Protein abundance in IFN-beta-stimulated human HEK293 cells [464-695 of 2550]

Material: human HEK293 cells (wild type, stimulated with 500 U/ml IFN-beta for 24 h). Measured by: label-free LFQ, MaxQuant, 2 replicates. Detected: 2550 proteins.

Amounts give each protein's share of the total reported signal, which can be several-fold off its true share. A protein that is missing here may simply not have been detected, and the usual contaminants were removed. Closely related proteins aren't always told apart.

| Rank | Symbol | Description | Share (%) |
| --- | --- | --- | --- |
| 464 | PPA1 | Inorganic pyrophosphatase | 0.034 |
| 465 | PSMC3 | 26S proteasome regulatory subunit 6A | 0.034 |
| 466 | EIF3F | Eukaryotic translation initiation factor 3 subunit F | 0.033 |
| 467 | CAPZA2 | F-actin-capping protein subunit alpha-2 | 0.033 |
| 468 | ITGB1 | Integrin beta-1 | 0.033 |
| 469 | RAC1/RAC3/RAC2 | Ras-related C3 botulinum toxin substrate 1 | 0.033 |
| 470 | TOP2A | DNA topoisomerase 2-alpha | 0.033 |
| 471 | DUT | Deoxyuridine 5'-triphosphate nucleotidohydrolase, mitochondrial | 0.033 |
| 472 | RAB21 | Ras-related protein Rab-21 | 0.033 |
| 473 | WDR1 | WD repeat-containing protein 1 | 0.033 |
| 474 | HDLBP | Vigilin | 0.033 |
| 475 | HYOU1 | Hypoxia up-regulated protein 1 | 0.033 |
| 476 | SPTBN1 | Spectrin beta chain, non-erythrocytic 1 | 0.033 |
| 477 | TARDBP | TAR DNA-binding protein 43 | 0.032 |
| 478 | NUTF2 | Nuclear transport factor 2 | 0.032 |
| 479 | RPL37A | Large ribosomal subunit protein eL43 | 0.032 |
| 480 | SARNP | SAP domain-containing ribonucleoprotein | 0.032 |
| 481 | CKAP4 | Cytoskeleton-associated protein 4 | 0.032 |
| 482 | GMFB | Glia maturation factor beta | 0.032 |
| 483 | SEPTIN7 | Septin-7 | 0.032 |
| 484 | SEPTIN2 | Septin-2 | 0.032 |
| 485 | FHL1 | Four and a half LIM domains protein 1 | 0.032 |
| 486 | NOP58 | Nucleolar protein 58 | 0.032 |
| 487 | TRA2A | Transformer-2 protein homolog alpha | 0.032 |
| 488 | GLRX3 | Glutaredoxin-3 | 0.032 |
| 489 | DSTN | Destrin | 0.032 |
| 490 | RSL1D1 | Ribosomal L1 domain-containing protein 1 | 0.032 |
| 491 | PSMC2 | 26S proteasome regulatory subunit 7 | 0.032 |
| 492 | PRMT1 | Protein arginine N-methyltransferase 1 | 0.032 |
| 493 | ACOT7 | Cytosolic acyl coenzyme A thioester hydrolase | 0.031 |
| 494 | RUVBL2 | RuvB-like 2 | 0.031 |
| 495 | HSPH1 | Heat shock protein 105 kDa | 0.031 |
| 496 | IGF2BP3 | Insulin-like growth factor 2 mRNA-binding protein 3 | 0.031 |
| 497 | ITPA | Inosine triphosphate pyrophosphatase | 0.031 |
| 498 | SF3B1 | Splicing factor 3B subunit 1 | 0.031 |
| 499 | EIF3K | Eukaryotic translation initiation factor 3 subunit K | 0.031 |
| 500 | APEX1 | DNA repair nuclease/redox regulator APEX1 | 0.031 |
| 501 | PRPF8 | Pre-mRNA-processing-splicing factor 8 | 0.031 |
| 502 | MAT2A | S-adenosylmethionine synthase isoform type-2 | 0.031 |
| 503 | DNPH1 | 5-hydroxymethyl-dUMP N-hydrolase | 0.031 |
| 504 | ACAT1 | Acetyl-CoA acetyltransferase, mitochondrial | 0.031 |
| 505 | RCN2 | Reticulocalbin-2 | 0.031 |
| 506 | PRDX5 | Peroxiredoxin-5, mitochondrial | 0.031 |
| 507 | ATP5PD | ATP synthase peripheral stalk subunit d, mitochondrial | 0.031 |
| 508 | VTA1 | Vacuolar protein sorting-associated protein VTA1 homolog | 0.031 |
| 509 | SERPINB6 | Serpin B6 | 0.031 |
| 510 | TOP1 | DNA topoisomerase 1 | 0.031 |
| 511 | TMED10 | Transmembrane emp24 domain-containing protein 10 | 0.031 |
| 512 | COX4I1 | Cytochrome c oxidase subunit 4 isoform 1, mitochondrial | 0.031 |
| 513 | ETF1 | Eukaryotic peptide chain release factor subunit 1 | 0.031 |
| 514 | ADSS2 | Adenylosuccinate synthetase isozyme 2 | 0.031 |
| 515 | UQCRC1 | Cytochrome b-c1 complex subunit 1, mitochondrial | 0.031 |
| 516 | PFN2 | Profilin-2 | 0.03 |
| 517 | CHCHD2/CHCHD2P9 | Coiled-coil-helix-coiled-coil-helix domain-containing protein 2 | 0.03 |
| 518 | VAPA | Vesicle-associated membrane protein-associated protein A | 0.03 |
| 519 | HMGCS1 | Hydroxymethylglutaryl-CoA synthase, cytoplasmic | 0.03 |
| 520 | TXNDC5 | Thioredoxin domain-containing protein 5 | 0.03 |
| 521 | IQGAP1 | Ras GTPase-activating-like protein IQGAP1 | 0.03 |
| 522 | GSK3A | Glycogen synthase kinase-3 alpha | 0.03 |
| 523 | TPM3 | Tropomyosin alpha-3 chain | 0.03 |
| 524 | PRPF19 | Pre-mRNA-processing factor 19 | 0.03 |
| 525 | CUTA | Protein CutA | 0.03 |
| 526 | RTRAF | RNA transcription, translation and transport factor protein | 0.03 |
| 527 | CNN3 | Calponin-3 | 0.03 |
| 528 | BOLA2 | BolA-like protein 2 | 0.03 |
| 529 | EIF4G1 | Eukaryotic translation initiation factor 4 gamma 1 | 0.029 |
| 530 | RCC2 | Protein RCC2 | 0.029 |
| 531 | CDC37 | Hsp90 co-chaperone Cdc37 | 0.029 |
| 532 | RPA2 | Replication protein A 32 kDa subunit | 0.029 |
| 533 | HMGN1 | Non-histone chromosomal protein HMG-14 | 0.029 |
| 534 | RAD23B | UV excision repair protein RAD23 homolog B | 0.029 |
| 535 | TXNDC17 | Thioredoxin domain-containing protein 17 | 0.029 |
| 536 | ATP5ME | ATP synthase F(0) complex subunit e, mitochondrial | 0.029 |
| 537 | DCTN2 | Dynactin subunit 2 | 0.029 |
| 538 | DPYSL2 | Dihydropyrimidinase-related protein 2 | 0.029 |
| 539 | RPA1 | Replication protein A 70 kDa DNA-binding subunit | 0.029 |
| 540 | LRRC47 | Leucine-rich repeat-containing protein 47 | 0.029 |
| 541 | ATP5MG | ATP synthase F(0) complex subunit g, mitochondrial | 0.029 |
| 542 | ARPC5 | Actin-related protein 2/3 complex subunit 5 | 0.029 |
| 543 | DDOST | Dolichyl-diphosphooligosaccharide--protein glycosyltransferase 48 kDa subunit | 0.029 |
| 544 | STRAP | Serine-threonine kinase receptor-associated protein | 0.029 |
| 545 | DYNLRB1/DYNLRB2 | Dynein light chain roadblock-type 1 | 0.029 |
| 546 | TMED9 | Transmembrane emp24 domain-containing protein 9 | 0.029 |
| 547 | EIF4B | Eukaryotic translation initiation factor 4B | 0.029 |
| 548 | EIF2S1 | Eukaryotic translation initiation factor 2 subunit 1 | 0.029 |
| 549 | PIN4 | Peptidyl-prolyl cis-trans isomerase NIMA-interacting 4 | 0.028 |
| 550 | ETFB | Electron transfer flavoprotein subunit beta | 0.028 |
| 551 | PNP | Purine nucleoside phosphorylase | 0.028 |
| 552 | NARS1 | Asparagine--tRNA ligase, cytoplasmic | 0.028 |
| 553 | BLMH | Bleomycin hydrolase | 0.028 |
| 554 | MSN | Moesin | 0.028 |
| 555 | SFXN1 | Sideroflexin-1 | 0.028 |
| 556 | MRPL12 | Large ribosomal subunit protein bL12m | 0.028 |
| 557 | UBE2D2/UBE2D3 | Ubiquitin-conjugating enzyme E2 D2 | 0.028 |
| 558 | HADHA | Trifunctional enzyme subunit alpha, mitochondrial | 0.028 |
| 559 | MAPRE1 | Microtubule-associated protein RP/EB family member 1 | 0.028 |
| 560 | ECH1 | Delta(3,5)-Delta(2,4)-dienoyl-CoA isomerase, mitochondrial | 0.028 |
| 561 | BLVRB | Flavin reductase (NADPH) | 0.028 |
| 562 | SAFB | Scaffold attachment factor B1 | 0.028 |
| 563 | IPO5 | Importin-5 | 0.027 |
| 564 | CAPRIN1 | Caprin-1 | 0.027 |
| 565 | TRAP1 | Heat shock protein 75 kDa, mitochondrial | 0.027 |
| 566 | PLD3 | 5'-3' exonuclease PLD3 | 0.027 |
| 567 | SAE1 | SUMO-activating enzyme subunit 1 | 0.027 |
| 568 | ACTN1 | Alpha-actinin-1 | 0.027 |
| 569 | USP5 | Ubiquitin carboxyl-terminal hydrolase 5 | 0.027 |
| 570 | GLUD1/GLUD2 | Glutamate dehydrogenase 1, mitochondrial | 0.027 |
| 571 | LMNB2 | Lamin-B2 | 0.027 |
| 572 | PSMD2 | 26S proteasome non-ATPase regulatory subunit 2 | 0.027 |
| 573 | OTUB1 | Ubiquitin thioesterase OTUB1 | 0.027 |
| 574 | LGALS3BP | Galectin-3-binding protein | 0.027 |
| 575 | GCN1 | Stalled ribosome sensor GCN1 | 0.027 |
| 576 | G3BP1 | Ras GTPase-activating protein-binding protein 1 | 0.027 |
| 577 | SSBP1 | Single-stranded DNA-binding protein, mitochondrial | 0.027 |
| 578 | SUMO1 | Small ubiquitin-related modifier 1 | 0.026 |
| 579 | ALDH18A1 | Delta-1-pyrroline-5-carboxylate synthase | 0.026 |
| 580 | SF3A1 | Splicing factor 3A subunit 1 | 0.026 |
| 581 | SEC23A | Protein transport protein Sec23A | 0.026 |
| 582 | YWHAH | 14-3-3 protein eta | 0.026 |
| 583 | ASNS | Asparagine synthetase [glutamine-hydrolyzing] | 0.026 |
| 584 | IMMT | MICOS complex subunit MIC60 | 0.026 |
| 585 | RPS24 | Small ribosomal subunit protein eS24 | 0.026 |
| 586 | COPB1 | Coatomer subunit beta | 0.026 |
| 587 | NUDT5 | ADP-sugar pyrophosphatase | 0.026 |
| 588 | COPA | Coatomer subunit alpha | 0.026 |
| 589 | UQCRC2 | Cytochrome b-c1 complex subunit 2, mitochondrial | 0.026 |
| 590 | DPM1 | Dolichol-phosphate mannosyltransferase subunit 1 | 0.026 |
| 591 | DHFR | Dihydrofolate reductase | 0.026 |
| 592 | DEK | Protein DEK | 0.026 |
| 593 | PSAT1 | Phosphoserine aminotransferase | 0.026 |
| 594 | G6PD | Glucose-6-phosphate 1-dehydrogenase | 0.026 |
| 595 | SNU13 | NHP2-like protein 1 | 0.026 |
| 596 | RPA3 | Replication protein A 14 kDa subunit | 0.026 |
| 597 | HMGA1 | High mobility group protein HMG-I/HMG-Y | 0.026 |
| 598 | SNRPD2 | Small nuclear ribonucleoprotein Sm D2 | 0.026 |
| 599 | IDH3A | Isocitrate dehydrogenase [NAD] subunit alpha, mitochondrial | 0.026 |
| 600 | PSMB3 | Proteasome subunit beta type-3 | 0.026 |
| 601 | LUC7L3 | Luc7-like protein 3 | 0.026 |
| 602 | IARS1 | Isoleucine--tRNA ligase, cytoplasmic | 0.025 |
| 603 | RCC1 | Regulator of chromosome condensation | 0.025 |
| 604 | DHX15 | ATP-dependent RNA helicase DHX15 | 0.025 |
| 605 | STOML2 | Stomatin-like protein 2, mitochondrial | 0.025 |
| 606 | TPT1 | Translationally-controlled tumor protein | 0.025 |
| 607 | ERP29 | Endoplasmic reticulum resident protein 29 | 0.025 |
| 608 | SNRPB2 | U2 small nuclear ribonucleoprotein B'' | 0.025 |
| 609 | CARHSP1 | Calcium-regulated heat-stable protein 1 | 0.025 |
| 610 | GMPS | GMP synthase [glutamine-hydrolyzing] | 0.025 |
| 611 | FARSB | Phenylalanine--tRNA ligase beta subunit | 0.025 |
| 612 | PGLS | 6-phosphogluconolactonase | 0.025 |
| 613 | COPE | Coatomer subunit epsilon | 0.025 |
| 614 | DDX6 | Probable ATP-dependent RNA helicase DDX6 | 0.025 |
| 615 | UPF1 | Regulator of nonsense transcripts 1 | 0.025 |
| 616 | TBCE | Tubulin-specific chaperone E | 0.025 |
| 617 | ABRACL | Costars family protein ABRACL | 0.025 |
| 618 | CORO1C | Coronin-1C | 0.025 |
| 619 | GTF2I | General transcription factor II-I | 0.025 |
| 620 | MYBBP1A | Myb-binding protein 1A | 0.025 |
| 621 | FLOT1 | Flotillin-1 | 0.025 |
| 622 | PPP2CA/PPP2CB | Serine/threonine-protein phosphatase 2A catalytic subunit alpha isoform | 0.025 |
| 623 | PPP1CA | Serine/threonine-protein phosphatase PP1-alpha catalytic subunit | 0.025 |
| 624 | KIF5B | Kinesin-1 heavy chain | 0.024 |
| 625 | BCLAF1 | Bcl-2-associated transcription factor 1 | 0.024 |
| 626 | CSDE1 | Cold shock domain-containing protein E1 | 0.024 |
| 627 | EPB41L2 | Band 4.1-like protein 2 | 0.024 |
| 628 | FUBP3 | Far upstream element-binding protein 3 | 0.024 |
| 629 | SF3B3 | Splicing factor 3B subunit 3 | 0.024 |
| 630 | NPC2 | NPC intracellular cholesterol transporter 2 | 0.024 |
| 631 | SOD2 | Superoxide dismutase [Mn], mitochondrial | 0.024 |
| 632 | TMX1 | Thioredoxin-related transmembrane protein 1 | 0.024 |
| 633 | ATP5PB | ATP synthase peripheral stalk subunit b, mitochondrial | 0.024 |
| 634 | PGM3 | Phosphoacetylglucosamine mutase | 0.024 |
| 635 | HADHB | Trifunctional enzyme subunit beta, mitochondrial | 0.024 |
| 636 | EIF3L | Eukaryotic translation initiation factor 3 subunit L | 0.024 |
| 637 | IDH2 | Isocitrate dehydrogenase [NADP], mitochondrial | 0.024 |
| 638 | ACADVL | Very long-chain specific acyl-CoA dehydrogenase, mitochondrial | 0.024 |
| 639 | TOR1AIP1 | Torsin-1A-interacting protein 1 | 0.024 |
| 640 | ADH5 | Alcohol dehydrogenase class-3 | 0.024 |
| 641 | SARS1 | Serine--tRNA ligase, cytoplasmic | 0.024 |
| 642 | RBM39 | RNA-binding protein 39 | 0.024 |
| 643 | ARF4 | ADP-ribosylation factor 4 | 0.024 |
| 644 | SSR4 | Translocon-associated protein subunit delta | 0.024 |
| 645 | PSMA1 | Proteasome subunit alpha type-1 | 0.024 |
| 646 | PSMB2 | Proteasome subunit beta type-2 | 0.024 |
| 647 | PABPC4 | Polyadenylate-binding protein 4 | 0.024 |
| 648 | U2SURP | U2 snRNP-associated SURP motif-containing protein | 0.024 |
| 649 | ACP1 | Low molecular weight phosphotyrosine protein phosphatase | 0.024 |
| 650 | ACO2 | Aconitate hydratase, mitochondrial | 0.023 |
| 651 | AKR1B1 | Aldo-keto reductase family 1 member B1 | 0.023 |
| 652 | GOT1 | Aspartate aminotransferase, cytoplasmic | 0.023 |
| 653 | RO60 | RNA-binding protein RO60 | 0.023 |
| 654 | RANGAP1 | Ran GTPase-activating protein 1 | 0.023 |
| 655 | RTCB | RNA-splicing ligase RtcB homolog | 0.023 |
| 656 | NDUFS1 | NADH-ubiquinone oxidoreductase 75 kDa subunit, mitochondrial | 0.023 |
| 657 | CAPNS1 | Calpain small subunit 1 | 0.023 |
| 658 | THUMPD1 | THUMP domain-containing protein 1 | 0.023 |
| 659 | PFKL | ATP-dependent 6-phosphofructokinase, liver type | 0.023 |
| 660 | IRS4 | Insulin receptor substrate 4 | 0.023 |
| 661 | ARCN1 | Coatomer subunit delta | 0.023 |
| 662 | ME2 | NAD-dependent malic enzyme, mitochondrial | 0.023 |
| 663 | NPM3 | Nucleoplasmin-3 | 0.023 |
| 664 | PDHA1 | Pyruvate dehydrogenase E1 component subunit alpha, somatic form, mitochondrial | 0.023 |
| 665 | SCAMP2 | Secretory carrier-associated membrane protein 2 | 0.023 |
| 666 | FUBP1 | Far upstream element-binding protein 1 | 0.023 |
| 667 | ACAA2 | 3-ketoacyl-CoA thiolase, mitochondrial | 0.023 |
| 668 | ACTL6A | Actin-like protein 6A | 0.023 |
| 669 | EIF3D | Eukaryotic translation initiation factor 3 subunit D | 0.023 |
| 670 | PSMB4 | Proteasome subunit beta type-4 | 0.023 |
| 671 | BUB3 | Mitotic checkpoint protein BUB3 | 0.023 |
| 672 | ALDH2 | Aldehyde dehydrogenase, mitochondrial | 0.023 |
| 673 | TIMM50 | Mitochondrial import inner membrane translocase subunit TIM50 | 0.023 |
| 674 | SNRPA | U1 small nuclear ribonucleoprotein A | 0.023 |
| 675 | SF3A3 | Splicing factor 3A subunit 3 | 0.023 |
| 676 | SKP1 | S-phase kinase-associated protein 1 | 0.023 |
| 677 | FARSA | Phenylalanine--tRNA ligase alpha subunit | 0.023 |
| 678 | ENO2 | Gamma-enolase | 0.023 |
| 679 | GRHPR | Glyoxylate reductase/hydroxypyruvate reductase | 0.023 |
| 680 | ADSL | Adenylosuccinate lyase | 0.023 |
| 681 | KARS1 | Lysine--tRNA ligase | 0.023 |
| 682 | VARS1 | Valine--tRNA ligase | 0.023 |
| 683 | NOC3L | Nucleolar complex protein 3 homolog | 0.023 |
| 684 | PABPN1 | Polyadenylate-binding protein 2 | 0.023 |
| 685 | DYNLL1/DYNLL2 | Dynein light chain 1, cytoplasmic | 0.023 |
| 686 | ATAD3A | ATPase family AAA domain-containing protein 3A | 0.022 |
| 687 | PSMC1 | 26S proteasome regulatory subunit 4 | 0.022 |
| 688 | MOV10 | Helicase MOV-10 | 0.022 |
| 689 | GSR | Glutathione reductase, mitochondrial | 0.022 |
| 690 | RAB10 | Ras-related protein Rab-10 | 0.022 |
| 691 | SRSF10 | Serine/arginine-rich splicing factor 10 | 0.022 |
| 692 | DLST | Dihydrolipoyllysine-residue succinyltransferase component of 2-oxoglutarate dehydrogenase complex, mitochondrial | 0.022 |
| 693 | LCP1 | Plastin-2 | 0.022 |
| 694 | SLC25A1 | Tricarboxylate transport protein, mitochondrial | 0.022 |
| 695 | PSMD4 | 26S proteasome non-ATPase regulatory subunit 4 | 0.022 |